SAOUHSC_01098, DNA polymerase beta in Staphylococcus aureus

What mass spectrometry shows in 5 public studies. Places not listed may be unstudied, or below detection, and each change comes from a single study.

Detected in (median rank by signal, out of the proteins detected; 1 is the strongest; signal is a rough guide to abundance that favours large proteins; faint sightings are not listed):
- cultured cells — no. 850 of 1600 (4 studies, 780 to 890)

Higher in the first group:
- Staphylococcus aureus USA300 JE2 strains grown in Mueller-Hinton broth | monensin-resistant mutant 2 vs susceptible parent strain | 1.4-fold (n=2)
- Staphylococcus aureus USA300 JE2 strains grown in Mueller-Hinton broth | monensin-resistant mutant 3 vs susceptible parent strain | 1.4-fold (n=2)